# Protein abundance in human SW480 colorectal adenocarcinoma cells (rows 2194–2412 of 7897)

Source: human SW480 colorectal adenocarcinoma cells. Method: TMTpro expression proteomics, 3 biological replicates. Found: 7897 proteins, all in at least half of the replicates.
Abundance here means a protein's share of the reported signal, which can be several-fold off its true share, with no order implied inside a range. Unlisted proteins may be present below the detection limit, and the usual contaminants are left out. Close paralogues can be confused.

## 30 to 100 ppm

| Symbol | Accession | Protein name |
| --- | --- | --- |
| ABCC1 | P33527 | Multidrug resistance-associated protein 1 |
| ABI1 | Q8IZP0 | Abl interactor 1 |
| ACOT1 | Q86TX2 | Acyl-coenzyme A thioesterase 1 |
| ACOT8 | O14734 | Acyl-coenzyme A thioesterase 8 |
| ACSS2 | Q9NR19 | Acetyl-coenzyme A synthetase, cytoplasmic |
| ACTG1 | P63261 | Actin, cytoplasmic 2 |
| ACY1 | Q03154 | Aminoacylase-1 |
| ADAM10 | O14672 | Disintegrin and metalloproteinase domain-containing protein 10 |
| AK4 | P27144 | Adenylate kinase 4, mitochondrial |
| AKAP8L | Q9ULX6 | A-kinase anchor protein 8-like |
| ALDH6A1 | Q02252 | Methylmalonate-semialdehyde/malonate-semialdehyde dehydrogenase [acylating], mitochondrial |
| ANO1 | Q5XXA6 | Anoctamin-1 |
| ARHGAP35 | Q9NRY4 | Rho GTPase-activating protein 35 |
| ARMC6 | Q6NXE6 | Armadillo repeat-containing protein 6 |
| ATAD3B | Q5T9A4 | ATPase family AAA domain-containing protein 3B |
| ATL3 | Q6DD88 | Atlastin-3 |
| ATP5MG | O75964 | ATP synthase F(0) complex subunit g, mitochondrial |
| BDH1 | Q02338 | D-beta-hydroxybutyrate dehydrogenase, mitochondrial |
| BOLA2 | Q9H3K6 | BolA-like protein 2 |
| BROX | Q5VW32 | BRO1 domain-containing protein BROX |
| CBS | P35520 | Cystathionine beta-synthase |
| CCNB1 | P14635 | G2/mitotic-specific cyclin-B1 |
| CHAF1A | Q13111 | Chromatin assembly factor 1 subunit A |
| CHAF1B | Q13112 | Chromatin assembly factor 1 subunit B |
| CHID1 | Q9BWS9 | Chitinase domain-containing protein 1 |
| CISD2 | Q8N5K1 | CDGSH iron-sulfur domain-containing protein 2 |
| CIT | O14578 | Citron Rho-interacting kinase |
| CLIP2 | Q9UDT6 | CAP-Gly domain-containing linker protein 2 |
| CMTR1 | Q8N1G2 | Cap-specific mRNA (nucleoside-2'-O-)-methyltransferase 1 |
| COA3 | Q9Y2R0 | Cytochrome c oxidase assembly factor 3 homolog, mitochondrial |
| CTBP1 | Q13363 | C-terminal-binding protein 1 |
| CWC27 | Q6UX04 | Spliceosome-associated protein CWC27 homolog |
| CWF19L1 | Q69YN2 | CWF19-like protein 1 |
| DBT | P11182 | Lipoamide acyltransferase component of branched-chain alpha-keto acid dehydrogenase complex, mitochondrial |
| DCAF1 | Q9Y4B6 | DDB1- and CUL4-associated factor 1 |
| DCTN4 | Q9UJW0 | Dynactin subunit 4 |
| DDX31 | Q9H8H2 | ATP-dependent DNA helicase DDX31 |
| DIAPH2 | O60879 | Protein diaphanous homolog 2 |
| DIMT1 | Q9UNQ2 | Dimethyladenosine transferase |
| DNAJA3 | Q96EY1 | DnaJ homolog subfamily A member 3, mitochondrial |
| DNAJA4 | Q8WW22 | DnaJ homolog subfamily A member 4 |
| DNAJC11 | Q9NVH1 | DnaJ homolog subfamily C member 11 |
| DNPH1 | O43598 | 5-hydroxymethyl-dUMP N-hydrolase |
| DNTTIP2 | Q5QJE6 | Deoxynucleotidyltransferase terminal-interacting protein 2 |
| DPH5 | Q9H2P9 | Diphthine methyl ester synthase |
| ECI2 | O75521 | Enoyl-CoA delta isomerase 2 |
| EDC3 | Q96F86 | Enhancer of mRNA-decapping protein 3 |
| EIF2B4 | Q9UI10 | Translation initiation factor eIF2B subunit delta |
| EMC2 | Q15006 | ER membrane protein complex subunit 2 |
| ERMP1 | Q7Z2K6 | Endoplasmic reticulum metallopeptidase 1 |
| EXOC1 | Q9NV70 | Exocyst complex component 1 |
| EXOC5 | O00471 | Exocyst complex component 5 |
| EXOSC4 | Q9NPD3 | Exosome complex component RRP41 |
| FAM3C | Q92520 | Protein FAM3C |
| FDFT1 | P37268 | Squalene synthase |
| FERMT1 | Q9BQL6 | Fermitin family homolog 1 |
| FLNC | Q14315 | Filamin-C |
| FMR1 | Q06787 | Fragile X messenger ribonucleoprotein 1 |
| FN3KRP | Q9HA64 | Ketosamine-3-kinase |
| FYN | P06241 | Tyrosine-protein kinase Fyn |
| GABPA | Q06546 | GA-binding protein alpha chain |
| GALE | Q14376 | UDP-glucose 4-epimerase |
| GALNT2 | Q10471 | Polypeptide N-acetylgalactosaminyltransferase 2 |
| GAR1 | Q9NY12 | H/ACA ribonucleoprotein complex subunit 1 |
| GCC2 | Q8IWJ2 | GRIP and coiled-coil domain-containing protein 2 |
| GCLC | P48506 | Glutamate--cysteine ligase catalytic subunit |
| GINS3 | Q9BRX5 | DNA replication complex GINS protein PSF3 |
| GIPC1 | O14908 | PDZ domain-containing protein GIPC1 |
| GIT1 | Q9Y2X7 | ARF GTPase-activating protein GIT1 |
| GLA | P06280 | Alpha-galactosidase A |
| GNAI1 | P63096 | Guanine nucleotide-binding protein G(i) subunit alpha-1 |
| GOLGA2 | Q08379 | Golgin subfamily A member 2 |
| GOLIM4 | O00461 | Golgi integral membrane protein 4 |
| GPATCH4 | Q5T3I0 | G patch domain-containing protein 4 |
| GTPBP10 | A4D1E9 | GTP-binding protein 10 |
| H6PD | O95479 | GDH/6PGL endoplasmic bifunctional protein |
| HIP1R | O75146 | Huntingtin-interacting protein 1-related protein |
| HMGCL | P35914 | Hydroxymethylglutaryl-CoA lyase, mitochondrial |
| IDI1 | Q13907 | Isopentenyl-diphosphate Delta-isomerase 1 |
| IMP3 | Q9NV31 | U3 small nucleolar ribonucleoprotein protein IMP3 |
| INTS1 | Q8N201 | Integrator complex subunit 1 |
| INTS3 | Q68E01 | Integrator complex subunit 3 |
| IST1 | P53990 | IST1 homolog |
| ISY1 | Q9ULR0 | Pre-mRNA-splicing factor ISY1 homolog |
| ITGA1 | P56199 | Integrin alpha-1 |
| KDM2A | Q9Y2K7 | Lysine-specific demethylase 2A |
| KIF21A | Q7Z4S6 | Kinesin-like protein KIF21A |
| KIF23 | Q02241 | Kinesin-like protein KIF23 |
| KLC2 | Q9H0B6 | Kinesin light chain 2 |
| KPNA3 | O00505 | Importin subunit alpha-4 |
| KPNA6 | O60684 | Importin subunit alpha-7 |
| L1CAM | P32004 | Neural cell adhesion molecule L1 |
| LAS1L | Q9Y4W2 | Ribosomal biogenesis protein LAS1L |
| LRRC40 | Q9H9A6 | Leucine-rich repeat-containing protein 40 |
| LRWD1 | Q9UFC0 | Leucine-rich repeat and WD repeat-containing protein 1 |
| LSR | Q86X29 | Lipolysis-stimulated lipoprotein receptor |
| MAP7D3 | Q8IWC1 | MAP7 domain-containing protein 3 |
| MCCC1 | Q96RQ3 | Methylcrotonoyl-CoA carboxylase subunit alpha, mitochondrial |
| MOB1A | Q9H8S9 | MOB kinase activator 1A |
| MORF4L2 | Q15014 | Mortality factor 4-like protein 2 |
| MRPL11 | Q9Y3B7 | Large ribosomal subunit protein uL11m |
| MRPL38 | Q96DV4 | Large ribosomal subunit protein mL38 |
| MRPL4 | Q9BYD3 | Large ribosomal subunit protein uL4m |
| MRPL45 | Q9BRJ2 | Large ribosomal subunit protein mL45 |
| MRPS18A | Q9NVS2 | Large ribosomal subunit protein mL66 |
| MRPS26 | Q9BYN8 | Small ribosomal subunit protein mS26 |
| MRPS28 | Q9Y2Q9 | Small ribosomal subunit protein bS1m |
| MYCBP2 | O75592 | E3 ubiquitin-protein ligase MYCBP2 |
| MYH16 | Q9H6N6 | Putative uncharacterized protein MYH16 |
| MYH7B | A7E2Y1 | Myosin-7B |
| MYO9B | Q13459 | Unconventional myosin-IXb |
| NDUFA5 | Q16718 | NADH dehydrogenase [ubiquinone] 1 alpha subcomplex subunit 5 |
| NDUFAF4 | Q9P032 | NADH dehydrogenase [ubiquinone] 1 alpha subcomplex assembly factor 4 |
| NDUFB5 | O43674 | NADH dehydrogenase [ubiquinone] 1 beta subcomplex subunit 5, mitochondrial |
| NELFE | P18615 | Negative elongation factor E |
| NGEF | Q8N5V2 | Ephexin-1 |
| NGFR | P08138 | Tumor necrosis factor receptor superfamily member 16 |
| NIPBL | Q6KC79 | Nipped-B-like protein |
| NLE1 | Q9NVX2 | Notchless protein homolog 1 |
| NOB1 | Q9ULX3 | RNA-binding protein NOB1 |
| NOM1 | Q5C9Z4 | Nucleolar MIF4G domain-containing protein 1 |
| NRAS | P01111 | GTPase NRas |
| NT5DC3 | Q86UY8 | 5'-nucleotidase domain-containing protein 3 |
| NUDT3 | O95989 | Diphosphoinositol polyphosphate phosphohydrolase 1 |
| NUP58 | Q9BVL2 | Nucleoporin p58/p45 |
| ORC2 | Q13416 | Origin recognition complex subunit 2 |
| OTULIN | Q96BN8 | Ubiquitin thioesterase otulin |
| P4HA1 | P13674 | Prolyl 4-hydroxylase subunit alpha-1 |
| PARN | O95453 | Poly(A)-specific ribonuclease PARN |
| PDCD10 | Q9BUL8 | Programmed cell death protein 10 |
| PDK3 | Q15120 | [Pyruvate dehydrogenase (acetyl-transferring)] kinase isozyme 3, mitochondrial |
| PDLIM4 | P50479 | PDZ and LIM domain protein 4 |
| PELO | Q9BRX2 | Protein pelota homolog |
| PEX14 | O75381 | Peroxisomal membrane protein PEX14 |
| PHIP | Q8WWQ0 | PH-interacting protein |
| PIP4K2C | Q8TBX8 | Phosphatidylinositol 5-phosphate 4-kinase type-2 gamma |
| PIR | O00625 | Pirin |
| PITRM1 | Q5JRX3 | Presequence protease, mitochondrial |
| PLBD2 | Q8NHP8 | Putative phospholipase B-like 2 |
| PLCB3 | Q01970 | 1-phosphatidylinositol 4,5-bisphosphate phosphodiesterase beta-3 |
| PLPBP | O94903 | Pyridoxal phosphate homeostasis protein |
| POLR2E | P19388 | DNA-directed RNA polymerases I, II, and III subunit RPABC1 |
| POMP | Q9Y244 | Proteasome maturation protein |
| PON2 | Q15165 | Serum paraoxonase/arylesterase 2 |
| PPIL4 | Q8WUA2 | Peptidyl-prolyl cis-trans isomerase-like 4 |
| PPWD1 | Q96BP3 | Peptidylprolyl isomerase domain and WD repeat-containing protein 1 |
| PRIM2 | P49643 | DNA primase large subunit |
| PRKRA | O75569 | Interferon-inducible double-stranded RNA-dependent protein kinase activator A |
| PRRC2B | Q5JSZ5 | Protein PRRC2B |
| PSME3IP1 | Q9GZU8 | PSME3-interacting protein |
| PTGFRN | Q9P2B2 | Prostaglandin F2 receptor negative regulator |
| PTPN12 | Q05209 | Tyrosine-protein phosphatase non-receptor type 12 |
| PTPN6 | P29350 | Tyrosine-protein phosphatase non-receptor type 6 |
| PUS1 | Q9Y606 | Pseudouridylate synthase 1 homolog |
| QSOX2 | Q6ZRP7 | Sulfhydryl oxidase 2 |
| RAB11FIP1 | Q6WKZ4 | Rab11 family-interacting protein 1 |
| RAB21 | Q9UL25 | Ras-related protein Rab-21 |
| RBM15 | Q96T37 | RNA-binding protein 15 |
| RBM42 | Q9BTD8 | RNA-binding protein 42 |
| RELA | Q04206 | Transcription factor p65 |
| RFC5 | P40937 | Replication factor C subunit 5 |
| RNASEH2B | Q5TBB1 | Ribonuclease H2 subunit B |
| RNF113A | O15541 | E3 ubiquitin-protein ligase RNF113A |
| RP2 | O75695 | Protein XRP2 |
| RPA3 | P35244 | Replication protein A 14 kDa subunit |
| RPF1 | Q9H9Y2 | Ribosome production factor 1 |
| RPRD2 | Q5VT52 | Regulation of nuclear pre-mRNA domain-containing protein 2 |
| RRAS2 | P62070 | Ras-related protein R-Ras2 |
| RTF1 | Q92541 | RNA polymerase-associated protein RTF1 homolog |
| SCARB2 | Q14108 | Lysosome membrane protein 2 |
| SEPTIN8 | Q92599 | Septin-8 |
| SH3KBP1 | Q96B97 | SH3 domain-containing kinase-binding protein 1 |
| SHMT1 | P34896 | Serine hydroxymethyltransferase, cytosolic |
| SLC12A7 | Q9Y666 | Solute carrier family 12 member 7 |
| SLC25A4 | P12235 | ADP/ATP translocase 1 |
| SLC27A2 | O14975 | Long-chain fatty acid transport protein 2 |
| SMARCE1 | Q969G3 | SWI/SNF-related matrix-associated actin-dependent regulator of chromatin subfamily E member 1 |
| SMN1 | Q16637 | Survival motor neuron protein |
| SMPD4 | Q9NXE4 | Sphingomyelin phosphodiesterase 4 |
| SOD2 | P04179 | Superoxide dismutase [Mn], mitochondrial |
| SORBS1 | Q9BX66 | Sorbin and SH3 domain-containing protein 1 |
| SPTLC2 | O15270 | Serine palmitoyltransferase 2 |
| SQOR | Q9Y6N5 | Sulfide:quinone oxidoreductase, mitochondrial |
| STAMBP | O95630 | STAM-binding protein |
| STRBP | Q96SI9 | Spermatid perinuclear RNA-binding protein |
| STXBP3 | O00186 | Syntaxin-binding protein 3 |
| SYAP1 | Q96A49 | Synapse-associated protein 1 |
| SYNGR2 | O43760 | Synaptogyrin-2 |
| TCF20 | Q9UGU0 | Transcription factor 20 |
| TERF2 | Q15554 | Telomeric repeat-binding factor 2 |
| THOC6 | Q86W42 | THO complex subunit 6 |
| THUMPD3 | Q9BV44 | tRNA (guanine(6)-N(2))-methyltransferase THUMP3 |
| TLN2 | Q9Y4G6 | Talin-2 |
| TMED4 | Q7Z7H5 | Transmembrane emp24 domain-containing protein 4 |
| TMF1 | P82094 | TATA element modulatory factor |
| TOE1 | Q96GM8 | Target of EGR1 protein 1 |
| TPP1 | O14773 | Tripeptidyl-peptidase 1 |
| TRNT1 | Q96Q11 | CCA tRNA nucleotidyltransferase 1, mitochondrial |
| TSFM | P43897 | Elongation factor Ts, mitochondrial |
| TTC27 | Q6P3X3 | Tetratricopeptide repeat protein 27 |
| TTC4 | O95801 | Tetratricopeptide repeat protein 4 |
| TUBGCP2 | Q9BSJ2 | Gamma-tubulin complex component 2 |
| TXNRD2 | Q9NNW7 | Thioredoxin reductase 2, mitochondrial |
| TYMS | P04818 | Thymidylate synthase |
| UACA | Q9BZF9 | Uveal autoantigen with coiled-coil domains and ankyrin repeats |
| UBE2Z | Q9H832 | Ubiquitin-conjugating enzyme E2 Z |
| UBE4A | Q14139 | Ubiquitin conjugation factor E4 A |
| UCHL3 | P15374 | Ubiquitin carboxyl-terminal hydrolase isozyme L3 |
| UFM1 | P61960 | Ubiquitin-fold modifier 1 |
| UPF3B | Q9BZI7 | Regulator of nonsense transcripts 3B |
| URB2 | Q14146 | Unhealthy ribosome biogenesis protein 2 homolog |
| VAT1 | Q99536 | Synaptic vesicle membrane protein VAT-1 homolog |
| VPS13C | Q709C8 | Intermembrane lipid transfer protein VPS13C |
| WASHC5 | Q12768 | WASH complex subunit 5 |
| WBP2 | Q969T9 | WW domain-binding protein 2 |
| XPO4 | Q9C0E2 | Exportin-4 |
| XPOT | O43592 | Exportin-T |
| ZMYM3 | Q14202 | Zinc finger MYM-type protein 3 |
| ZNF787 | Q6DD87 | Zinc finger protein 787 |